Ribonucleoside-diphosphate reductase subunit beta (nrdB) in Helicobacter pylori [Q9ZKC3]

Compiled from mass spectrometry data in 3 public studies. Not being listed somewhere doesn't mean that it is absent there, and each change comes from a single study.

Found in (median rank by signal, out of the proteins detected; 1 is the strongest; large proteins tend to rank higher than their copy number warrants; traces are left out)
- cultured cells — rank 550 of 1100 (3 studies, 470 to 1200)

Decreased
- trypsin shaving vs no trypsin, 10 min, unfixed cells, in shaving supernatant of live Helicobacter pylori strain J99 cells: 1.7-fold (n=4)
- trypsin shaving vs no trypsin, 20 min, unfixed cells, in shaving supernatant of live Helicobacter pylori strain J99 cells: 2.2-fold (n=4)